== BCAP29 (B-cell receptor-associated protein 29), Equus caballus [ENSECAP00000014992] ==

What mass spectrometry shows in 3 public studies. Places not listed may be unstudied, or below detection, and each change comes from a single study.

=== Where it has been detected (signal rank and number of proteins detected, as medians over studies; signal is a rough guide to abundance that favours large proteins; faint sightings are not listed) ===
left ventricle; #1400 of 4500 (1 study)
right ventricle; #1800 of 4600 (1 study)
left atrium; #1800 of 4500 (1 study)
right atrium; #1900 of 4800 (1 study)
myofibroblasts; #1700 of 3200 (1 study)
deep digital flexor tendon; #2600 of 3900 (1 study)
superficial digital flexor tendon; #3200 of 4600 (1 study)